Title: Durum wheat flour albumins and globulins from field sites HOH and OLI

The same durum wheat (Triticum durum) varieties were grown at two field locations, HOH and OLI. Salt-soluble albumin and globulin proteins were extracted from whole-kernel flour and compared to look for environmental effects on the grain proteome.

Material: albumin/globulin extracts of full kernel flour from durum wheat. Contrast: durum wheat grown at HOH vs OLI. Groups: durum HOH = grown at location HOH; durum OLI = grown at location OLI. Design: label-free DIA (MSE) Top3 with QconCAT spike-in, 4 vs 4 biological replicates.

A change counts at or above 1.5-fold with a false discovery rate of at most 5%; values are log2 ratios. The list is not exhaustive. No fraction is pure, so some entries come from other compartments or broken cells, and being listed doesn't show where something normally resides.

Of 511 proteins compared, 1 was higher and none lower in “durum HOH” than in “durum OLI”.

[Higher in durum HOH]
Id	Description	Log2 ratio
T1NNA6	Uncharacterized protein	+2.0

One uncharacterized protein is higher at HOH than at OLI, and no protein is lower.